F2D483, 40S ribosomal protein S8, Hordeum vulgare

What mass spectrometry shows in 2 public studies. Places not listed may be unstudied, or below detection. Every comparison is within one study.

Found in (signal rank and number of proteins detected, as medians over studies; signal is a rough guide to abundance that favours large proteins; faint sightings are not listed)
- shoot — rank 45 of 1800 (1 study)
- root — rank 49 of 1900 (1 study)
- root tip — rank 180 of 3900 (1 study)

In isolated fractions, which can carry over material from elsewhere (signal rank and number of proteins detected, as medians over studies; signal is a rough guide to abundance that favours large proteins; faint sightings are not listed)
- root tip, chromosome-depleted fraction — rank 220 of 4200 (1 study)
- root tip, chromosomes — rank 260 of 3400 (1 study)